**RBM4 RNA-binding protein 4, Homo sapiens [Q9BWF3] (entries 1 to 252 of 758)**

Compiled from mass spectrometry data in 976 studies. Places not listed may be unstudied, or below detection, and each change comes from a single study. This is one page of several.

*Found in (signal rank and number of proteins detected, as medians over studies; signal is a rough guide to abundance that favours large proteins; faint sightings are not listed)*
- hESC-derived organoids — rank 270 of 7200 (1 study)
- stem cell-derived islets — rank 280 of 4700 (1 study)
- medulloblastoma tumor — rank 400 of 8300 (1 study)
- CHME3 cells — rank 300 of 3800 (1 study)
- SK-N-BE(2) cells (Homo sapiens with Human alphaherpesvirus 3) — rank 380 of 5600 (1 study)
- MD55A3 cells — rank 460 of 7700 (1 study)
- OV231 cells — rank 450 of 7200 (1 study)
- KM12 cells — rank 440 of 6700 (1 study)
- Flp-In T-REx 293 cells — rank 520 of 8300 (1 study)
- prostate cancer cells — rank 480 of 7100 (3 studies, 360 to 860)
- NT2-D1 cells — rank 400 of 4800 (1 study)
- VCaP cells — rank 510 of 7100 (1 study)
- OVCAR-3 cells — rank 540 of 7300 (3 studies, 510 to 1400)
- iPSC-derived cardiac cells — rank 530 of 6800 (1 study)
- 1411H cells — rank 300 of 2100 (1 study)
- PEO1 cells — rank 520 of 6300 (1 study)
- embryonic stem cells — rank 570 of 7100 (6 studies, 300 to 3800)
- pluripotent stem cells — rank 520 of 5600 (1 study)
- neuroblastoma cells — rank 440 of 3800 (1 study)
- HD-MB03 cells — rank 470 of 4300 (2 studies, 400 to 540)
- Burkitt lymphoma tumor — rank 500 of 4900 (1 study)
- T-ALL cells — rank 640 of 7500 (1 study)
- BeWo b30 cells — rank 480 of 4000 (1 study)
- LUHMES cells — rank 530 of 4700 (2 studies, 420 to 640)
- induced pluripotent stem cells — rank 640 of 7000 (20 studies, middle half 520 to 1100)
- fibroblasts (Homo sapiens with Human betaherpesvirus 5) — rank 640 of 6900 (1 study)
- pluripotent stem cell-derived neurons — rank 500 of 4100 (1 study)
- trophectoderm-like cells — rank 740 of 8600 (1 study)
- LNCaP AI cells — rank 650 of 6700 (1 study)
- SK-N-BE(2) cells — rank 650 of 6600 (2 studies, 410 to 880)
- BE(2)-C cells — rank 590 of 5400 (2 studies, 570 to 620)
- mesangial cells — rank 670 of 6800 (1 study)
- H9 embryonic stem cells — rank 550 of 4600 (1 study)
- H441 cells — rank 720 of 7600 (3 studies, 580 to 1000)
- astrocytes (Homo sapiens with Human immunodeficiency virus 1 with Severe acute respiratory syndrome coronavirus 2) — rank 620 of 5600 (1 study)
- KYSE-270 cells — rank 760 of 8300 (1 study)
- embryoid bodies — rank 720 of 7200 (1 study)
- neural progenitor cells — rank 640 of 5700 (5 studies, 400 to 3800)
- A549 cells (Homo sapiens with Human adenovirus C serotype 5) — rank 640 of 5600 (1 study)
- MOLT-4 cells — rank 660 of 5600 (2 studies, 500 to 820)
- TT cells — rank 800 of 8100 (1 study)
- Ewing sarcoma cells — rank 780 of 7300 (1 study)
- OECM-1 cells — rank 750 of 6700 (1 study)
- COR-L24 cells — rank 850 of 8500 (1 study)
- neural stem cell spheroids — rank 480 of 2600 (1 study)
- acute myeloid leukemia cells — rank 610 of 4300 (1 study)
- SK-N-BE(2)-C cells — rank 640 of 4700 (1 study)
- SF188 cells — rank 500 of 2800 (1 study)
- HEK293T cells (Homo sapiens with Severe acute respiratory syndrome coronavirus 2) — rank 690 of 5200 (1 study)
- SU.86.86 cells — rank 860 of 7900 (1 study)
- SK-OV-3 cells — rank 530 of 2900 (5 studies, 330 to 2700)
- cultured adipocytes — rank 760 of 6000 (1 study)
- LS1034 cells — rank 880 of 7900 (1 study)
- T-REx-293 cells — rank 830 of 7100 (2 studies, 770 to 890)
- OV81.2 cells — rank 840 of 7200 (1 study)
- Expi293F cells — rank 580 of 3400 (1 study)
- tumor pericytes — rank 750 of 5600 (1 study)
- Merkel cell carcinoma xenograft tumor (Homo sapiens with Mus musculus) — rank 1000 of 11000 (1 study)
- OPM-2 cells — rank 910 of 8100 (1 study)
- HEK293T cells — rank 740 of 5300 (45 studies, middle half 560 to 1100)
- KG-1a cells — rank 800 of 6000 (1 study)
- SD-1 cells — rank 780 of 5700 (1 study)
- astrocytes (Homo sapiens with Severe acute respiratory syndrome coronavirus 2) — rank 790 of 5600 (1 study)
- medulloblastoma — rank 930 of 7700 (2 studies, 380 to 1500)
- BT40 cells — rank 720 of 4600 (1 study)
- WaGa cells (Homo sapiens with Merkel cell polyomavirus) — rank 690 of 4200 (1 study)
- SET-2 cells — rank 830 of 5900 (1 study)
- VL-17A cells — rank 850 of 6100 (1 study)
- teratoma — rank 630 of 3400 (1 study)
- MEL202 R625G-DEG cells — rank 970 of 7900 (1 study)
- A549-ACE2 cells — rank 810 of 5400 (2 studies, 620 to 1000)
- HAP1 cells — rank 930 of 7100 (10 studies, middle half 580 to 1300)
- iPSC-derived cardiomyocytes — rank 870 of 6100 (6 studies, 570 to 1300)
- A549-ACE2 cells (Homo sapiens with Severe acute respiratory syndrome coronavirus 2) — rank 830 of 5400 (2 studies, 640 to 1000)
- HGEK-16 gingival keratinocytes (Homo sapiens with Aggregatibacter aphrophilus with Aggregatibacter actinomycetemcomitans) — rank 650 of 3300 (1 study)
- HaCaT cells (Homo sapiens with Human alphaherpesvirus 1) — rank 860 of 5800 (1 study)
- RD cells (Homo sapiens with Enterovirus A71) — rank 580 of 2600 (1 study)
- LP-1 cells — rank 1000 of 8100 (1 study)
- PeTa cells — rank 690 of 3700 (1 study)
- HFFF-TERT fibroblasts (Homo sapiens with Human betaherpesvirus 5) — rank 960 of 7000 (2 studies, 800 to 1100)
- HEK293T cells (Homo sapiens with Human immunodeficiency virus 2) — rank 330 of 820 (1 study)
- A549 cells (Homo sapiens with Influenza A virus) — rank 1100 of 8600 (3 studies, 690 to 1200)
- N/TERT-1 keratinocytes — rank 960 of 6900 (1 study)
- HGEK-16 gingival keratinocytes (Homo sapiens with Aggregatibacter aphrophilus) — rank 670 of 3300 (1 study)
- SW1990 cells — rank 980 of 7000 (1 study)
- IMR-32 cells — rank 660 of 3200 (1 study)
- tumor — rank 920 of 6200 (1 study)
- KM12L4a cells — rank 890 of 5600 (1 study)
- diffuse intrinsic pontine glioma cells — rank 600 of 2600 (1 study)
- H1299 cells — rank 1000 of 7300 (3 studies, 720 to 3700)
- iPSC-derived astrocytes (Homo sapiens with JC polyomavirus) — rank 1000 of 7600 (1 study)
- lentoid bodies — rank 1100 of 8700 (1 study)
- HEK293 cells — rank 920 of 5900 (42 studies, middle half 600 to 1300)
- gastric cancer cell lines — rank 1000 of 7500 (1 study)
- SCC13 cells — rank 790 of 4400 (1 study)
- SUP-T1 cells — rank 670 of 3100 (1 study)
- SW480 cells — rank 980 of 6700 (8 studies, middle half 900 to 1500)
- KG-1 cells — rank 940 of 6000 (1 study)
- HGEK-16 gingival keratinocytes (Homo sapiens with Aggregatibacter actinomycetemcomitans) — rank 690 of 3300 (1 study)
- MAST109 cells — rank 1100 of 8700 (1 study)
- kidney organoids — rank 750 of 3800 (2 studies, 490 to 1000)
- Mono-Mac-6 cells — rank 940 of 6000 (1 study)
- SH-SY5Y cells — rank 1000 of 7100 (16 studies, middle half 630 to 1600)
- SU-DIPGXIII cells — rank 620 of 2600 (1 study)
- PLB-985 cells — rank 940 of 5900 (1 study)
- A549 cells — rank 970 of 6300 (26 studies, middle half 790 to 1300)
- SeAx cells — rank 730 of 3500 (1 study)
- iPSC-derived myoblasts — rank 940 of 5700 (1 study)
- MM6 cells — rank 950 of 5900 (1 study)
- H4 cells — rank 890 of 5100 (1 study)
- K029A cells — rank 1000 of 6600 (1 study)
- BPH1 cells — rank 500 of 1600 (1 study)
- TIG-3 cells — rank 1000 of 6700 (1 study)
- thymus — rank 700 of 3100 (1 study)
- Mast97 cells — rank 1200 of 8700 (1 study)
- CHLA-266 cells — rank 660 of 2700 (1 study)
- EBC-1 cells — rank 900 of 5000 (2 studies, 600 to 1200)
- iPS cells — rank 740 of 3400 (5 studies, 370 to 1000)
- MKL-1 cells (Homo sapiens with Merkel cell polyomavirus) — rank 800 of 3900 (1 study)
- CD34+ hematopoietic stem/progenitor cells — rank 1100 of 7000 (1 study)
- ovarian tumor — rank 1100 of 7300 (3 studies, 940 to 1200)
- HEL92.1.7 cells — rank 990 of 5800 (1 study)
- mammary xenograft tumor (Homo sapiens with Mus musculus) — rank 1200 of 8100 (1 study)
- MCF-7 cells — rank 860 of 4300 (27 studies, middle half 550 to 1100)
- RS4;11 cells — rank 1000 of 5800 (1 study)
- neural stem cells — rank 1200 of 8400 (2 studies, 830 to 1600)
- JSQ-3 cells — rank 750 of 3300 (1 study)
- vertebra bone marrow — rank 960 of 5400 (1 study)
- skeletal muscle organoids — rank 400 of 920 (1 study)
- LN-229 cells — rank 710 of 2900 (1 study)
- KM12C cells — rank 1100 of 6800 (1 study)
- HaCaT cells — rank 920 of 4900 (6 studies, 680 to 1700)
- H460 cells — rank 920 of 4800 (2 studies, 610 to 1200)
- HMC3 cells — rank 1200 of 8100 (2 studies, 910 to 1500)
- cortical neurons — rank 620 of 2200 (1 study)
- ME-1 cells — rank 1000 of 5800 (1 study)
- JeKo-1 cells — rank 1000 of 5500 (1 study)
- 22Rv1 cells — rank 960 of 5000 (8 studies, middle half 780 to 1100)
- HPB-ALL cells — rank 770 of 3200 (1 study)
- PC-3 cells — rank 1100 of 6400 (9 studies, middle half 880 to 1300)
- iPSC-derived retinal pigment epithelium — rank 1200 of 7600 (1 study)
- A549-ACE2 cells (Homo sapiens with Severe acute respiratory syndrome-related coronavirus) — rank 1000 of 5700 (1 study)
- AC16 cells — rank 1100 of 6500 (2 studies, 880 to 1300)
- urothelial tumoroids — rank 840 of 3800 (1 study)
- HGEK-16 gingival keratinocytes — rank 760 of 3100 (1 study)
- pancreatic cancer cells — rank 1100 of 6300 (3 studies, 1000 to 1400)
- Ewing sarcoma xenograft tumors (Homo sapiens with Mus musculus) — rank 1000 of 5600 (1 study)
- SKM-1 cells — rank 1100 of 6000 (1 study)
- pelvis bone marrow — rank 1000 of 5500 (1 study)
- KM12SM cells — rank 1100 of 6700 (1 study)
- EOL-1 cells — rank 1100 of 5900 (1 study)
- BJ-5ta cells — rank 1100 of 6400 (1 study)
- Hs 578T cells — rank 1000 of 5600 (2 studies, 660 to 1400)
- fibroblasts (Homo sapiens with human cytomegalovirus) — rank 1100 of 6600 (1 study)
- HEK293T cells (Homo sapiens with Human immunodeficiency virus 1) — rank 390 of 800 (1 study)
- kidney tubular epithelial cells — rank 1300 of 9200 (1 study)
- SW620 cells — rank 1000 of 5000 (6 studies, 690 to 2300)
- Jurkat cells — rank 1100 of 6500 (15 studies, middle half 810 to 1900)
- NALM-6 cells — rank 1300 of 8100 (1 study)
- brain microvascular endothelial cells — rank 990 of 4900 (5 studies, 940 to 1200)
- pancreatic β-like cell spheroids — rank 690 of 2400 (1 study)
- DU145 cells — rank 1100 of 6200 (2 studies, 630 to 1600)
- iPSC-derived cardioids — rank 960 of 4600 (1 study)
- RKO cells — rank 1000 of 5200 (9 studies, middle half 900 to 1400)
- HSB-2 cells — rank 830 of 3300 (1 study)
- hematopoietic stem cells — rank 850 of 3500 (1 study)
- Panc 10.05 cells — rank 1100 of 5500 (1 study)
- LNCaP-abl cells — rank 630 of 1900 (1 study)
- OCI-AML5 cells — rank 1100 of 5900 (1 study)
- frontal lobe — rank 790 of 3000 (1 study)
- cerebral organoids — rank 1100 of 5400 (7 studies, 430 to 2400)
- T47D cells — rank 1100 of 5200 (6 studies, 570 to 1800)
- UT-7 cells — rank 1100 of 5900 (1 study)
- iPSC-derived midbrain progenitor cells — rank 1200 of 6700 (1 study)
- A549 cells (Homo sapiens with Influenza B virus) — rank 1100 of 5300 (1 study)
- 451Lu cells — rank 930 of 4000 (1 study)
- ML-2 cells — rank 1100 of 5800 (1 study)
- RD cells — rank 1300 of 7700 (2 studies, 1000 to 1600)
- U251 cells — rank 1100 of 5400 (3 studies, 730 to 1400)
- SCC61 cells — rank 850 of 3300 (1 study)
- ERα-CALUX cells — rank 1000 of 4700 (1 study)
- T2 cells — rank 1000 of 4700 (1 study)
- BT-20 cells — rank 1300 of 8100 (1 study)
- NCI-H1568 cells — rank 1300 of 7200 (1 study)
- Panc-1 cells — rank 1100 of 5900 (7 studies, 740 to 2900)
- subcutaneous adipose tissue — rank 940 of 3900 (1 study)
- SQ20B cells — rank 850 of 3200 (1 study)
- HPNE cells — rank 1100 of 4900 (1 study)
- RCC4 cells — rank 1200 of 6300 (1 study)
- BEAS-2B cells — rank 1100 of 5100 (2 studies, 750 to 1400)
- midbrain organoids — rank 1000 of 4400 (2 studies, 750 to 1300)
- DKFZ-BT66 cells — rank 1100 of 5700 (1 study)
- HBEC3-KT cells — rank 1000 of 4600 (1 study)
- pancreatic stroma — rank 680 of 2000 (1 study)
- pancreatic duct-like organoids — rank 1100 of 5200 (2 studies, 880 to 1300)
- SIG-M5 cells — rank 1200 of 5800 (1 study)
- ALL-SIL cells — rank 880 of 3300 (1 study)
- HL-60 cells — rank 1200 of 5800 (2 studies, 1100 to 1200)
- HSC-6 cells — rank 880 of 3200 (1 study)
- proximal tubular epithelial cells — rank 1200 of 6400 (1 study)
- EGI-1 cells — rank 1200 of 5800 (1 study)
- intrahepatic cholangiocarcinoma cell lines — rank 800 of 2700 (1 study)
- RH36 cells — rank 1000 of 4300 (1 study)
- A549-hACE2 cells (Homo sapiens with Severe acute respiratory syndrome coronavirus 2) — rank 1300 of 6700 (1 study)
- Flp-In 293 cells — rank 1400 of 7700 (1 study)
- MOLT-16 cells — rank 910 of 3400 (1 study)
- SW48 cells — rank 910 of 3400 (1 study)
- CD4+ T cells — rank 1400 of 7700 (2 studies)
- SW480 and SW620 cells — rank 960 of 3700 (1 study)
- peripheral blood leukocytes — rank 1000 of 4100 (1 study)
- brainstem organoids — rank 870 of 3000 (1 study)
- lymphoblastoid cells — rank 960 of 3600 (2 studies, 600 to 1300)
- ChiPS4 cells — rank 990 of 3900 (1 study)
- SK-MEL-239 cells — rank 1100 of 4700 (1 study)
- C-28/I2 cells — rank 990 of 3800 (1 study)
- CCRF-CEM cells — rank 970 of 3600 (1 study)
- HEK293A cells — rank 1100 of 4400 (1 study)
- brain organoids (Homo sapiens with Oropouche virus) — rank 1200 of 5200 (1 study)
- A549-hACE2 cells — rank 1300 of 6700 (1 study)
- LGG275 astrocytoma cells — rank 1200 of 5300 (1 study)
- dermal microvascular endothelial cells — rank 1300 of 6700 (2 studies, 1000 to 1700)
- CD8+ T cells — rank 740 of 2100 (1 study)
- KCNR cells — rank 1500 of 8700 (1 study)
- SKOV3-IP1 cells — rank 1300 of 6300 (1 study)
- CuFi-5 cells — rank 990 of 3700 (1 study)
- 143B cells — rank 1100 of 4500 (1 study)
- LPS141 cells — rank 1300 of 6600 (1 study)
- A2780 cells — rank 1300 of 6100 (4 studies, 710 to 1600)
- A549 cells (Homo sapiens with Simian adenovirus Y25 with Severe acute respiratory syndrome coronavirus 2) — rank 1300 of 6400 (1 study)
- memory T cells — rank 1200 of 5500 (1 study)
- low-grade serous ovarian carcinoma cell lines — rank 1200 of 5500 (1 study)
- fibroblastic foci — rank 850 of 2700 (1 study)
- MM.1S cells — rank 1300 of 5900 (7 studies, 1100 to 2600)
- LOUCY cells — rank 1000 of 3600 (1 study)
- PL-21 cells — rank 1300 of 5700 (1 study)
- HCT116 cells — rank 1200 of 5300 (29 studies, middle half 1000 to 1800)
- pancreatic islets — rank 1300 of 5800 (2 studies, 980 to 1500)
- GSC456 glioblastoma stem cells — rank 1400 of 7000 (1 study)
- BT-474 cells — rank 1300 of 5800 (4 studies, 490 to 3400)
- iPSC-derived cortical neurons — rank 1200 of 5500 (2 studies, 780 to 1700)
- ACH-3P cells — rank 850 of 2600 (1 study)
- BT-549 cells — rank 1300 of 5900 (4 studies, 730 to 1500)
- MIA PaCa-2 cells — rank 1200 of 5000 (10 studies, middle half 1000 to 1500)
- RPTEC/TERT1 cells — rank 970 of 3300 (2 studies, 960 to 970)
- DKFZ-BT40 cells — rank 1300 of 5600 (1 study)
- WM239A cells — rank 1400 of 7200 (1 study)
- SEM cells — rank 1500 of 8100 (1 study)
- Huh7 cells — rank 1400 of 7200 (11 studies, middle half 1000 to 2600)
- AGS cells — rank 1200 of 5300 (3 studies, 1200 to 1700)
- Ishikawa cells — rank 1200 of 5400 (2 studies, 1200 to 1300)
- THP-1 cells (Homo sapiens with Semliki Forest virus) — rank 1200 of 4900 (1 study)
- LNCaP cells — rank 1300 of 6000 (7 studies, 660 to 2400)